Rpe (Ribulose-phosphate 3-epimerase) in Mesocricetus auratus

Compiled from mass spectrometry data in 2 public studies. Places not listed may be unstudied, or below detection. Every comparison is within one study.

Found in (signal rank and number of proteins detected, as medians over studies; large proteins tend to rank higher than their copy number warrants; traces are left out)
  inferior colliculus  #2000 of 5000 (1 study)
  BHK-21 cells  #4100 of 7000 (1 study)

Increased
  4 °C cold exposure vs 37 °C — hamster BHK-21 fibroblast cells — 1.4-fold (n=4)